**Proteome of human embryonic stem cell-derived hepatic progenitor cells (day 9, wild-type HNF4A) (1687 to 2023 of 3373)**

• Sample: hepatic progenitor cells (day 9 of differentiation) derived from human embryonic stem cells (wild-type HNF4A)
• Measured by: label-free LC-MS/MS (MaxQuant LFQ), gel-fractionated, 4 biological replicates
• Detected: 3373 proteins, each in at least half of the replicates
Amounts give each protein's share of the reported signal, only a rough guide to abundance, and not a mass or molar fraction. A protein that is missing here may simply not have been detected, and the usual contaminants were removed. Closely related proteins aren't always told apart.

| Gene name | Abundance (ppm) | Seen in |
| --- | --- | --- |
| FDX1 | 48 | 4/4 |
| BPNT2 | 47 | 4/4 |
| MSH2 | 47 | 4/4 |
| CNOT9 | 47 | 4/4 |
| ARAP1 | 47 | 4/4 |
| CLDN3 | 47 | 4/4 |
| DLG1 | 47 | 4/4 |
| BPNT1 | 47 | 4/4 |
| GOLPH3 | 47 | 4/4 |
| TTLL12 | 47 | 4/4 |
| INPPL1 | 47 | 4/4 |
| DERA | 47 | 4/4 |
| TBC1D13 | 47 | 4/4 |
| MTX1 | 47 | 4/4 |
| NDUFAF4 | 47 | 4/4 |
| HMGA1 | 47 | 4/4 |
| COPS5 | 47 | 4/4 |
| ABHD10 | 47 | 4/4 |
| ADK | 47 | 4/4 |
| ITPA | 47 | 4/4 |
| MRPL19 | 47 | 4/4 |
| UBXN4 | 47 | 4/4 |
| NCBP1 | 47 | 4/4 |
| CUL3 | 47 | 4/4 |
| FAF2 | 46 | 4/4 |
| CYB5R1 | 46 | 4/4 |
| NECTIN2 | 46 | 4/4 |
| SUPT4H1 | 46 | 4/4 |
| SLC44A1 | 46 | 4/4 |
| CPNE3 | 46 | 4/4 |
| SUMF2 | 46 | 4/4 |
| APPL1 | 46 | 4/4 |
| UMPS | 46 | 4/4 |
| IER3IP1 | 46 | 4/4 |
| TMEM214 | 46 | 4/4 |
| RPL30 | 46 | 4/4 |
| EIF4G3 | 46 | 4/4 |
| WNK1 | 46 | 4/4 |
| TNPO3 | 45 | 4/4 |
| PNPT1 | 45 | 4/4 |
| EXOSC2 | 45 | 4/4 |
| ARPC1A | 45 | 4/4 |
| GCLC | 45 | 4/4 |
| ALDH5A1 | 45 | 4/4 |
| DDX6 | 45 | 4/4 |
| EPS8L2 | 45 | 4/4 |
| RNH1 | 45 | 4/4 |
| MTREX | 45 | 4/4 |
| DHRS11 | 45 | 4/4 |
| IMPA1 | 45 | 4/4 |
| MRC2 | 45 | 4/4 |
| PLBD2 | 45 | 4/4 |
| CSTF3 | 45 | 4/4 |
| HNRNPUL1 | 45 | 4/4 |
| PITPNA | 44 | 4/4 |
| TMEM43 | 44 | 4/4 |
| ABCA1 | 44 | 4/4 |
| ATXN7L3B | 44 | 4/4 |
| NDUFA2 | 44 | 4/4 |
| ISG15 | 44 | 4/4 |
| TWF1 | 44 | 4/4 |
| EIF1AX/EIF1AY | 44 | 4/4 |
| EFTUD2 | 44 | 4/4 |
| SELENOI | 44 | 3/4 |
| SH3GL1 | 44 | 4/4 |
| CNBP | 44 | 4/4 |
| DDAH1 | 44 | 3/4 |
| RANBP3 | 44 | 4/4 |
| ATOX1 | 44 | 4/4 |
| CCDC124 | 44 | 4/4 |
| WASHC4 | 44 | 4/4 |
| ACTL6A | 44 | 4/4 |
| RAB21 | 44 | 4/4 |
| PMVK | 43 | 4/4 |
| C1orf50 | 43 | 3/4 |
| GTF3C1 | 43 | 4/4 |
| HTATIP2 | 43 | 4/4 |
| NUDCD2 | 43 | 4/4 |
| ATP5IF1 | 43 | 4/4 |
| MRPL14 | 43 | 4/4 |
| CUL1 | 43 | 4/4 |
| DPP9 | 43 | 4/4 |
| GGCX | 43 | 4/4 |
| TMEM126A | 43 | 4/4 |
| ETHE1 | 43 | 4/4 |
| IRGQ | 43 | 4/4 |
| ADAM10 | 43 | 4/4 |
| MDN1 | 43 | 4/4 |
| FBXO2 | 43 | 4/4 |
| ARPC1B | 43 | 4/4 |
| GPX7 | 43 | 4/4 |
| NUDCD1 | 43 | 4/4 |
| MCM4 | 43 | 4/4 |
| DCTPP1 | 43 | 4/4 |
| DDX19A/DDX19B | 43 | 4/4 |
| UBR5 | 42 | 4/4 |
| PRKRA | 42 | 4/4 |
| GSTA1 | 42 | 4/4 |
| TOM1 | 42 | 4/4 |
| ISYNA1 | 42 | 4/4 |
| RNF40 | 42 | 4/4 |
| LANCL1 | 42 | 4/4 |
| HAT1 | 42 | 4/4 |
| FXN | 42 | 4/4 |
| DDI2 | 42 | 4/4 |
| PRPSAP2 | 42 | 4/4 |
| VAC14 | 42 | 4/4 |
| NCKAP1 | 42 | 4/4 |
| ERLIN2 | 42 | 4/4 |
| PAK1 | 42 | 4/4 |
| GNAQ | 42 | 4/4 |
| RHEB | 42 | 4/4 |
| STUB1 | 42 | 4/4 |
| PPIL3 | 42 | 4/4 |
| ITGA6 | 42 | 4/4 |
| DNAJC13 | 42 | 4/4 |
| GOLIM4 | 42 | 4/4 |
| TSPAN14 | 41 | 4/4 |
| NUP43 | 41 | 4/4 |
| GIPC1 | 41 | 4/4 |
| YIF1B | 41 | 4/4 |
| NUDT1 | 41 | 4/4 |
| TOLLIP | 41 | 4/4 |
| AKAP13 | 41 | 4/4 |
| TBC1D9B | 41 | 4/4 |
| SLC30A1 | 41 | 4/4 |
| NAA10 | 41 | 4/4 |
| ECHDC2 | 41 | 4/4 |
| SLC35F6 | 41 | 4/4 |
| PUM1 | 41 | 4/4 |
| WASL | 41 | 4/4 |
| UBAP2 | 41 | 4/4 |
| NAPRT | 41 | 4/4 |
| SPTLC2 | 41 | 4/4 |
| ITSN1 | 41 | 4/4 |
| CRMP1 | 41 | 4/4 |
| MRPL39 | 41 | 4/4 |
| PSAP | 41 | 4/4 |
| SPR | 40 | 4/4 |
| HCCS | 40 | 4/4 |
| RBM4/RBM4B | 40 | 4/4 |
| MAP1A | 40 | 4/4 |
| FABP3 | 40 | 4/4 |
| TRAPPC6B | 40 | 4/4 |
| CISD1 | 40 | 4/4 |
| DHX29 | 40 | 4/4 |
| TMPO | 40 | 4/4 |
| PFDN6 | 40 | 4/4 |
| MAOB | 40 | 4/4 |
| CAB39 | 40 | 4/4 |
| TMEM165 | 40 | 4/4 |
| MAP2K1 | 40 | 4/4 |
| CYP27A1 | 40 | 4/4 |
| CASP6 | 40 | 4/4 |
| UROD | 40 | 4/4 |
| PSPC1 | 40 | 4/4 |
| NDUFAF2 | 40 | 4/4 |
| MRPS17 | 40 | 4/4 |
| ANKRD17 | 39 | 4/4 |
| TPM2 | 39 | 4/4 |
| SNF8 | 39 | 4/4 |
| ADO | 39 | 4/4 |
| TIPRL | 39 | 4/4 |
| DDX3X/DDX3Y | 39 | 4/4 |
| CTPS2 | 39 | 4/4 |
| GET4 | 39 | 4/4 |
| ENOPH1 | 39 | 4/4 |
| LPCAT3 | 39 | 4/4 |
| GADD45GIP1 | 39 | 4/4 |
| GUSB | 39 | 4/4 |
| THOP1 | 39 | 4/4 |
| PLAA | 39 | 4/4 |
| UBA3 | 39 | 4/4 |
| NDUFAF3 | 39 | 4/4 |
| BDH1 | 39 | 4/4 |
| PPIE | 39 | 4/4 |
| KYAT3 | 39 | 4/4 |
| ALDH1B1 | 38 | 4/4 |
| ISCA1 | 38 | 4/4 |
| ARL2 | 38 | 4/4 |
| NIPSNAP2 | 38 | 4/4 |
| RANGAP1 | 38 | 4/4 |
| RPRD2 | 38 | 4/4 |
| PITHD1 | 38 | 4/4 |
| ERGIC1 | 38 | 4/4 |
| UBE2D1/UBE2D4 | 38 | 4/4 |
| SDHB | 38 | 4/4 |
| GFM1 | 38 | 4/4 |
| CTSH | 38 | 4/4 |
| TIMM50 | 38 | 4/4 |
| USP24 | 38 | 4/4 |
| KIF13B | 38 | 4/4 |
| TARDBP | 38 | 4/4 |
| MBOAT7 | 38 | 4/4 |
| ATAD1 | 38 | 4/4 |
| LRRFIP1 | 38 | 4/4 |
| SEC24D | 38 | 4/4 |
| PTCD3 | 38 | 4/4 |
| YIPF3 | 38 | 4/4 |
| SUCLG1 | 38 | 4/4 |
| ELMOD2 | 38 | 4/4 |
| ISCA2 | 37 | 4/4 |
| TTN | 37 | 4/4 |
| GNAS | 37 | 4/4 |
| IST1 | 37 | 4/4 |
| OSBPL11 | 37 | 4/4 |
| SF3B5 | 37 | 4/4 |
| MRPL58 | 37 | 4/4 |
| AK1 | 37 | 4/4 |
| MRPS28 | 37 | 4/4 |
| GCLM | 37 | 4/4 |
| ENO2 | 37 | 2/4 |
| DNAJB1 | 37 | 4/4 |
| DAB2 | 37 | 4/4 |
| NDUFB9 | 37 | 4/4 |
| GMPPB | 37 | 4/4 |
| DRG1 | 37 | 4/4 |
| CDKN2AIPNL | 37 | 4/4 |
| SGSH | 37 | 4/4 |
| TMF1 | 37 | 4/4 |
| GCSH | 37 | 3/4 |
| PDHX | 36 | 4/4 |
| PLCG1 | 36 | 4/4 |
| CTR9 | 36 | 4/4 |
| EPB41L3 | 36 | 4/4 |
| PLXNB2 | 36 | 4/4 |
| WDR44 | 36 | 4/4 |
| SRSF5 | 36 | 4/4 |
| RABAC1 | 36 | 4/4 |
| ADSS2 | 36 | 4/4 |
| HSPA12A | 36 | 4/4 |
| ALDH16A1 | 36 | 4/4 |
| JPT1 | 36 | 4/4 |
| MCM6 | 36 | 4/4 |
| VTI1B | 36 | 4/4 |
| UNC119B | 36 | 4/4 |
| GRSF1 | 36 | 4/4 |
| IGBP1 | 35 | 4/4 |
| DAP3 | 35 | 4/4 |
| NBAS | 35 | 4/4 |
| DNAJC19 | 35 | 4/4 |
| PTPRF | 35 | 4/4 |
| SMARCA5 | 35 | 4/4 |
| MRPL41 | 35 | 4/4 |
| RABGGTB | 35 | 4/4 |
| ERAP1 | 35 | 4/4 |
| MRPS34 | 35 | 4/4 |
| NDUFS2 | 35 | 4/4 |
| ENPP1 | 35 | 4/4 |
| LYPLAL1 | 35 | 4/4 |
| SAMHD1 | 35 | 4/4 |
| XPO4 | 35 | 4/4 |
| DYNC1LI2 | 35 | 4/4 |
| GPRC5C | 35 | 4/4 |
| VWA5A | 35 | 4/4 |
| NXN | 35 | 4/4 |
| NDUFA12 | 35 | 4/4 |
| RAE1 | 35 | 4/4 |
| LGALSL | 35 | 4/4 |
| NRBP1 | 35 | 4/4 |
| CORO7/PAM16 | 35 | 4/4 |
| SIDT2 | 35 | 4/4 |
| GSPT1 | 34 | 4/4 |
| NDUFB6 | 34 | 4/4 |
| GOLGA5 | 34 | 4/4 |
| NUCKS1 | 34 | 4/4 |
| CBFB | 34 | 4/4 |
| CTSV | 34 | 4/4 |
| MRPL27 | 34 | 4/4 |
| TIGAR | 34 | 4/4 |
| IGSF3 | 34 | 4/4 |
| CDO1 | 34 | 4/4 |
| SDF2 | 34 | 4/4 |
| PLOD3 | 34 | 4/4 |
| RAB35 | 34 | 4/4 |
| ACOT9 | 34 | 4/4 |
| YIPF6 | 34 | 4/4 |
| ANO10 | 34 | 4/4 |
| SRRM2 | 34 | 4/4 |
| SEPTIN10 | 34 | 4/4 |
| CTPS1 | 34 | 4/4 |
| TRIM33 | 34 | 4/4 |
| USP10 | 34 | 4/4 |
| UBXN1 | 34 | 3/4 |
| NFU1 | 33 | 4/4 |
| TMEM65 | 33 | 4/4 |
| MTHFS | 33 | 4/4 |
| CAMSAP3 | 33 | 4/4 |
| COMMD4 | 33 | 4/4 |
| TMBIM6 | 33 | 4/4 |
| STARD10 | 33 | 4/4 |
| WDR18 | 33 | 4/4 |
| LARS2 | 33 | 4/4 |
| CASK | 33 | 4/4 |
| PGGT1B | 33 | 4/4 |
| SFXN3 | 33 | 4/4 |
| TTC9C | 33 | 4/4 |
| SIAE | 33 | 4/4 |
| TM9SF1 | 33 | 4/4 |
| USP8 | 33 | 4/4 |
| DPM3 | 33 | 4/4 |
| SORD | 33 | 4/4 |
| CD276 | 33 | 4/4 |
| SPART | 33 | 4/4 |
| MRPS27 | 32 | 4/4 |
| SRSF1 | 32 | 4/4 |
| SMC2 | 32 | 4/4 |
| PTRH2 | 32 | 4/4 |
| ABCG2 | 32 | 4/4 |
| GMDS | 32 | 4/4 |
| LACTB | 32 | 4/4 |
| TUBB2A | 32 | 4/4 |
| SDHC | 32 | 4/4 |
| ZFR | 32 | 4/4 |
| NCBP2 | 32 | 4/4 |
| STIM1 | 32 | 4/4 |
| POLR1A | 32 | 4/4 |
| SCAF8 | 32 | 4/4 |
| WDR5 | 32 | 4/4 |
| ERG28 | 32 | 3/4 |
| PLCB3 | 32 | 4/4 |
| KPNA1 | 32 | 4/4 |
| VAMP2 | 32 | 4/4 |
| OXCT1 | 32 | 4/4 |
| MCUR1 | 32 | 4/4 |
| COL4A2 | 32 | 4/4 |
| HDAC2 | 32 | 4/4 |
| PLS1 | 32 | 4/4 |
| LYRM7 | 32 | 4/4 |
| EFL1 | 32 | 4/4 |
| SRC | 31 | 4/4 |
| AIDA | 31 | 4/4 |
| PPID | 31 | 4/4 |
| FNBP1L | 31 | 4/4 |
| SAR1B | 31 | 4/4 |
| PGAM5 | 31 | 4/4 |
| RBM47 | 31 | 4/4 |